Title: I79_010511 (Lysine-specific histone demethylase), Cricetulus griseus [G3HIN6]

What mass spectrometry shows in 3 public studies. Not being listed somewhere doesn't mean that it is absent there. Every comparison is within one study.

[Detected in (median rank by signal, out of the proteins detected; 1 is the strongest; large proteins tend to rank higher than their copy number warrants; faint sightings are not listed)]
- CHO-K1GS cells — rank 1300 of 4700 (1 study)
- CHO-K1 cells — rank 2200 of 4400 (3 studies, 1700 to 2400)

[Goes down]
- non-antibody-producing CHO-K1GS cells grown in shake-flask culture | stationary phase (168 h) vs exponential growth phase (96 h) | 2× (n=4)